Title: DPF2 (Zinc finger protein ubi-d4) in Homo sapiens (entries 1 to 225 of 676)

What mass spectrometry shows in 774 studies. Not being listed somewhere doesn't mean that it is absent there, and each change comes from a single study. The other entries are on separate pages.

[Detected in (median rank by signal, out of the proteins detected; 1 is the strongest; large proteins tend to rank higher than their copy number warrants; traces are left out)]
- spleen; rank 130 of 3200 (1 study)
- blastocyst; rank 380 of 5800 (1 study)
- acute myeloid leukemia cells; rank 660 of 4300 (1 study)
- peripheral blood AML blasts; rank 890 of 5500 (1 study)
- SU.86.86 cells; rank 1200 of 7900 (1 study)
- mobilized peripheral blood CD34+ cells; rank 1200 of 8300 (1 study)
- KBM-7 cells; rank 1200 of 7500 (1 study)
- peripheral blood leukemia cells; rank 1000 of 5600 (3 studies, 1000 to 1300)
- leukemic stem/progenitor cells; rank 1200 of 7800 (1 study)
- KYSE-270 cells; rank 1300 of 8300 (1 study)
- peripheral blood leukocytes; rank 960 of 4100 (1 study)
- TEX cells; rank 1200 of 6800 (1 study)
- SeAx cells; rank 890 of 3500 (1 study)
- CD34+ hematopoietic stem/progenitor cells; rank 1300 of 7000 (1 study)
- LP-1 cells; rank 1400 of 8100 (1 study)
- neural progenitor cells; rank 1400 of 7300 (3 studies, 720 to 1500)
- RC-K8 cells; rank 1400 of 7800 (1 study)
- T-ALL cells; rank 1400 of 7500 (1 study)
- lentoid bodies; rank 1600 of 8700 (1 study)
- DKFZ-BT40 cells; rank 1300 of 5600 (1 study)
- NALM-6 cells; rank 1600 of 8100 (1 study)
- CD34+ bone marrow cells; rank 1100 of 4100 (1 study)
- telencephalic organoids; rank 1400 of 5900 (1 study)
- neural stem cells; rank 1700 of 8400 (2 studies, 1200 to 2100)
- RS4;11 cells; rank 1400 of 5800 (1 study)
- TT cells; rank 1700 of 8100 (1 study)
- mammary epithelial and breast cancer cell lines; rank 1300 of 4300 (1 study)
- MD55A3 cells; rank 1700 of 7700 (1 study)
- giant cell tumor of bone cells; rank 1600 of 7000 (1 study)
- COR-L24 cells; rank 1800 of 8500 (1 study)
- OPM-2 cells; rank 1700 of 8100 (1 study)
- LS180 cells; rank 2100 of 11000 (1 study)
- hematopoietic stem cells; rank 1200 of 3500 (1 study)
- Flp-In T-REx 293 cells; rank 1800 of 8300 (1 study)
- CD4+ T cells; rank 1800 of 7700 (2 studies, 1200 to 2300)
- AML blasts; rank 1500 of 5800 (2 studies, 1100 to 1900)
- hESC-derived organoids; rank 1700 of 7200 (1 study)
- embryonic stem cells; rank 1700 of 7100 (6 studies, 1300 to 3000)
- iPSC-derived neuronal cells; rank 1800 of 7600 (1 study)
- MEL202 R625G-DEG cells; rank 1800 of 7900 (1 study)
- JJN-3 cells; rank 1900 of 8400 (1 study)
- AMO-1 cells; rank 1500 of 5300 (1 study)
- MOLT-4 cells; rank 1600 of 5600 (2 studies, 1200 to 1900)
- H9 embryonic stem cells; rank 1400 of 4600 (1 study)
- thymus; rank 1200 of 3100 (1 study)
- KMS-34 cells; rank 1500 of 4700 (1 study)
- OCI-Ly1 cells; rank 1900 of 7900 (1 study)
- HBLAK cells; rank 1100 of 2400 (1 study)
- DKFZ-BT66 cells; rank 1600 of 5700 (1 study)
- iPSC-derived neurons; rank 1800 of 6600 (5 studies, 790 to 3300)
- NT2-D1 cells; rank 1500 of 4800 (1 study)
- HMC3 cells; rank 2000 of 8100 (2 studies, 1800 to 2200)
- induced pluripotent stem cells; rank 1900 of 7300 (17 studies, middle half 1500 to 2200)
- AML cells; rank 1700 of 5700 (3 studies, 1400 to 1800)
- stem cell-derived islets; rank 1500 of 4700 (1 study)
- double-positive cells; rank 1700 of 5800 (1 study)
- 1321N1 cells; rank 2400 of 11000 (1 study)
- OCI-AML2 cells; rank 1700 of 5200 (2 studies, 1400 to 1900)
- D283 Med cells; rank 2300 of 9600 (1 study)
- C-28/I2 cells; rank 1400 of 3800 (1 study)
- EOL-1 cells; rank 1800 of 5900 (1 study)
- MAST109 cells; rank 2200 of 8700 (1 study)
- LUHMES cells; rank 1600 of 4700 (2 studies)
- HUVEC-CS cells; rank 1800 of 5900 (1 study)
- SH-SY5Y cells; rank 2100 of 7500 (13 studies, middle half 1800 to 2600)
- U2OS cells; rank 1800 of 5900 (16 studies, middle half 1500 to 2300)
- monocytes; rank 1500 of 3900 (1 study)
- naive T cells; rank 1800 of 5400 (1 study)
- Jurkat cells; rank 2000 of 6500 (14 studies, middle half 1600 to 2400)
- Mast97 cells; rank 2300 of 8700 (1 study)
- SCC13 cells; rank 1600 of 4400 (1 study)
- KCNR cells; rank 2300 of 8700 (1 study)
- iPSC-derived cardiomyocytes; rank 1900 of 6100 (6 studies, 1400 to 3900)
- intermediate monocytes; rank 1600 of 4100 (1 study)
- Mono-Mac-6 cells; rank 1900 of 6000 (1 study)
- THP-1 cells; rank 1800 of 5000 (14 studies, middle half 1300 to 2100)
- SK-N-BE(2) cells (Homo sapiens with Human alphaherpesvirus 3); rank 1900 of 5600 (1 study)
- embryoid bodies; rank 2100 of 7200 (1 study)
- HCT-15 cells; rank 1900 of 5900 (2 studies, 1200 to 2600)
- HAP1 cells; rank 2100 of 7100 (10 studies, middle half 2000 to 2500)
- MV4-11 cells; rank 2000 of 6300 (6 studies, 1500 to 3200)
- H441 cells; rank 2200 of 7600 (3 studies, 1700 to 2600)
- K562 cells; rank 2000 of 6000 (22 studies, middle half 1600 to 2200)
- 1411H cells; rank 1200 of 2100 (1 study)
- MKL-1 cells (Homo sapiens with Merkel cell polyomavirus); rank 1600 of 3900 (1 study)
- iPS cells; rank 1600 of 3800 (4 studies, 940 to 2800)
- ME-1 cells; rank 1900 of 5800 (1 study)
- N/TERT-1 keratinocytes; rank 2100 of 6900 (1 study)
- RPMI-8226 cells; rank 2000 of 6200 (2 studies, 1800 to 2200)
- LM2 cells; rank 2200 of 7400 (1 study)
- KG-1a cells; rank 2000 of 6000 (1 study)
- neurons; rank 2000 of 5800 (1 study)
- MM6 cells; rank 2000 of 5900 (1 study)
- A549 cells (Homo sapiens with Simian adenovirus Y25 with Severe acute respiratory syndrome coronavirus 2); rank 2100 of 6400 (1 study)
- neuroblastoma cells; rank 1400 of 2700 (2 studies, 730 to 2000)
- SNU-C5 cells (Homo sapiens with Escherichia coli); rank 2500 of 9100 (1 study)
- OCI-AML5 cells; rank 2000 of 5900 (1 study)
- stem cell-derived cerebral organoids; rank 2000 of 5600 (1 study)
- osteosarcoma cells; rank 2200 of 7100 (1 study)
- PLB-985 cells; rank 2000 of 5900 (1 study)
- THP-1 cells (Homo sapiens with Semliki Forest virus); rank 1900 of 4900 (1 study)
- NCI-H23 cells; rank 2100 of 6100 (2 studies, 2000 to 2200)
- UT-7 cells; rank 2000 of 5900 (1 study)
- iPSC-derived midbrain progenitor cells; rank 2200 of 6700 (1 study)
- HEL92.1.7 cells; rank 2000 of 5800 (1 study)
- PL-21 cells; rank 2000 of 5700 (1 study)
- colon organoids; rank 2300 of 7500 (1 study)
- HepAD38 cells; rank 1800 of 4400 (1 study)
- memory T cells; rank 2000 of 5500 (1 study)
- iPSC-derived cardiomyocyte differentiation culture; rank 1800 of 4400 (1 study)
- Flp-In 293 cells; rank 2400 of 7700 (1 study)
- SNU-C5 cells; rank 2400 of 8000 (1 study)
- cultured breast cell line; rank 2300 of 6900 (1 study)
- NCI-H929 cells; rank 2500 of 8500 (1 study)
- SKM-1 cells; rank 2100 of 6000 (1 study)
- HPAC cells; rank 2200 of 6100 (1 study)
- HL-60 cells; rank 2100 of 5500 (4 studies, 1000 to 2600)
- teratoma; rank 1600 of 3400 (1 study)
- RH36 cells; rank 1800 of 4300 (1 study)
- MOLM-13 cells; rank 2100 of 5800 (3 studies, 970 to 3500)
- NCI-H1568 cells; rank 2400 of 7200 (1 study)
- monocyte-derived mature dendritic cells; rank 1700 of 3900 (1 study)
- SK-N-BE(2) cells; rank 2300 of 6600 (2 studies, 1600 to 3000)
- SIG-M5 cells; rank 2200 of 5800 (1 study)
- HK-2 cells; rank 1900 of 4600 (2 studies, 1900 to 2000)
- cultured cancer cells; rank 2600 of 8300 (1 study)
- SD-1 cells; rank 2100 of 5700 (1 study)
- EA.hy926 cells; rank 2500 of 7900 (2 studies, 2100 to 2900)
- BeWo b30 cells; rank 1800 of 4000 (1 study)
- iPSC-derived neural cells; rank 2600 of 8300 (1 study)
- mature monocyte-derived dendritic cells; rank 1800 of 3800 (1 study)
- fibroblasts (Homo sapiens with Murine respirovirus); rank 2400 of 7300 (1 study)
- SW620 cells; rank 2300 of 6700 (4 studies, 1900 to 2600)
- choroid plexus organoids; rank 2300 of 6300 (1 study)
- U1 cells (Homo sapiens with Human immunodeficiency virus 1); rank 2300 of 6400 (1 study)
- KG-1 cells; rank 2200 of 6000 (1 study)
- EBC-1 cells; rank 2000 of 5000 (2 studies, 1800 to 2300)
- UM-UC-3 cells; rank 1900 of 4100 (2 studies, 1200 to 2500)
- OMM2.3 cells; rank 1700 of 3300 (1 study)
- JeKo-1 cells; rank 2200 of 5500 (1 study)
- NCI-H660 cells; rank 2800 of 9500 (1 study)
- PEO1 cells; rank 2300 of 6300 (1 study)
- Huh7 cells (Homo sapiens with SARS coronavirus); rank 2300 of 6500 (1 study)
- gastric cancer cell lines; rank 2500 of 7500 (1 study)
- SW1710 cells; rank 1500 of 2500 (1 study)
- U937 cells; rank 2100 of 5400 (6 studies, 1700 to 2400)
- SK-N-BE(2)-C cells; rank 2000 of 4700 (1 study)
- iPSC-derived retinal pigment epithelium; rank 2600 of 7600 (1 study)
- monocyte-derived mature dendritic cells (Homo sapiens with Human alphaherpesvirus 1); rank 1800 of 3900 (1 study)
- HFFF-TERT fibroblasts (Homo sapiens with Human betaherpesvirus 5); rank 2500 of 7000 (2 studies, 2200 to 2700)
- MDA-MB-468 cells; rank 2400 of 6700 (3 studies, 2400 to 2800)
- medulloblastoma; rank 2600 of 7700 (2 studies, 2400 to 2800)
- pluripotent stem cell-derived neurons; rank 1900 of 4100 (1 study)
- HSC-6 cells; rank 1700 of 3200 (1 study)
- kidney organoids; rank 1800 of 3800 (2 studies, 1400 to 2300)
- lung microvascular endothelial cells; rank 2000 of 4600 (1 study)
- mature monocyte-derived dendritic cells (Homo sapiens with human herpesvirus 1); rank 1800 of 3800 (1 study)
- A549-hACE2 cells; rank 2400 of 6700 (1 study)
- OVCAR-8 cells; rank 2400 of 6300 (2 studies, 1300 to 3500)
- glioma stem cells; rank 2700 of 8500 (2 studies, 1100 to 4400)
- H460 cells; rank 2400 of 6500 (1 study)
- tonsil; rank 2100 of 5000 (1 study)
- PeTa cells; rank 1800 of 3700 (1 study)
- trophectoderm-like cells; rank 2800 of 8600 (1 study)
- colon cancer cells; rank 2400 of 6100 (1 study)
- KURAMOCHI cells; rank 2100 of 5100 (1 study)
- LM3 cells; rank 2200 of 5300 (1 study)
- HEK293 cells; rank 2500 of 6900 (33 studies, middle half 1900 to 3000)
- HD-MB03 cells; rank 2000 of 4300 (2 studies, 1700 to 2300)
- THP-1 macrophages; rank 2200 of 5200 (4 studies, 1900 to 4400)
- Patu-T cells; rank 1600 of 2800 (1 study)
- Huh7 cells (Homo sapiens with MERS coronavirus); rank 2500 of 6900 (1 study)
- SW480 cells; rank 2500 of 6900 (7 studies, 1700 to 4500)
- A375 cells; rank 2400 of 6000 (13 studies, middle half 2100 to 3000)
- cerebral organoids; rank 2400 of 6100 (7 studies, 940 to 3900)
- A549-hACE2 cells (Homo sapiens with Severe acute respiratory syndrome coronavirus 2); rank 2500 of 6700 (1 study)
- skin-derived mast cells; rank 2000 of 4100 (1 study)
- Merkel cell carcinoma xenograft tumor (Homo sapiens with Mus musculus); rank 3200 of 11000 (1 study)
- SW480 and SW620 cells; rank 1900 of 3700 (1 study)
- medulloblastoma tumor; rank 2800 of 8300 (1 study)
- ERα-CALUX cells; rank 2100 of 4700 (1 study)
- NCI-H1650 cells; rank 1800 of 3300 (1 study)
- CD8+ CAR-T cells; rank 2500 of 6400 (1 study)
- Panc-1 cells; rank 2500 of 6200 (6 studies, 1500 to 2900)
- RD cells; rank 2700 of 7700 (2 studies, 2300 to 3200)
- H1299 cells; rank 2700 of 7300 (3 studies, 2200 to 3100)
- 1BR3-hTERT cells; rank 2700 of 7400 (1 study)
- 451Lu cells; rank 2000 of 4000 (1 study)
- mature monocyte-derived dendritic cells (Homo sapiens with human herpesvirus 2); rank 2000 of 3800 (1 study)
- HEK293A cells; rank 2100 of 4400 (1 study)
- Caco-2 cells; rank 2600 of 6800 (3 studies, 2600 to 3300)
- A431 cells; rank 2800 of 7900 (3 studies, 2300 to 3800)
- BT-474 cells; rank 2500 of 6100 (3 studies, 2400 to 3000)
- B cells; rank 2100 of 4400 (2 studies, 1300 to 2900)
- QBI-293 cells; rank 2700 of 7000 (1 study)
- SW1463 cells; rank 3000 of 8600 (1 study)
- HCT116 cells; rank 2400 of 5700 (28 studies, middle half 2100 to 2800)
- NB4 cells; rank 2200 of 4900 (2 studies, 2000 to 2500)
- SupT1 cells; rank 1500 of 2300 (1 study)
- HCCLM3 cells; rank 2500 of 5800 (1 study)
- HEK293T cells; rank 2500 of 5800 (33 studies, middle half 2100 to 3200)
- pluripotent stem cells; rank 2400 of 5600 (1 study)
- BJ-5ta cells; rank 2600 of 6400 (1 study)
- pancreatic tumor; rank 3000 of 8200 (2 studies, 2000 to 3900)
- HepG2 cells; rank 2600 of 6400 (18 studies, middle half 2300 to 3000)
- BEAS-2B cells; rank 2400 of 5200 (2 studies, 1700 to 3000)
- neural stem cell spheroids; rank 1700 of 2600 (1 study)
- SK-OV-3 cells; rank 1700 of 2800 (2 studies, 1200 to 2300)
- Huh7 cells; rank 2800 of 7400 (9 studies, middle half 2500 to 2900)
- KM12SM cells; rank 2700 of 6700 (1 study)
- 143B cells; rank 2200 of 4500 (1 study)
- SK-N-SH cells; rank 1900 of 3300 (1 study)
- DAOY cells; rank 2600 of 5900 (2 studies, 2200 to 2900)
- HT-1080 cells; rank 3000 of 8200 (3 studies, 2100 to 3100)
- BT-20 cells; rank 2600 of 6000 (2 studies, 2400 to 2700)
- OVCAR-3 cells; rank 3100 of 8700 (2 studies, 2100 to 4100)
- iPSC-derived myoblasts; rank 2500 of 5700 (1 study)
- OECM-1 cells; rank 2700 of 6700 (1 study)
- T24 cells; rank 3000 of 7700 (2 studies, 2500 to 3400)
- NBL-S cells; rank 2100 of 3900 (1 study)
- ML-2 cells; rank 2600 of 5800 (1 study)
- Kasumi-1 cells; rank 2300 of 4500 (3 studies, 2000 to 2300)
- SK-N-SH cells (Homo sapiens with West Nile virus); rank 1900 of 3200 (1 study)
- VCaP cells; rank 2700 of 6300 (2 studies, 2400 to 2900)
- SCC-25 cells; rank 1900 of 3300 (1 study)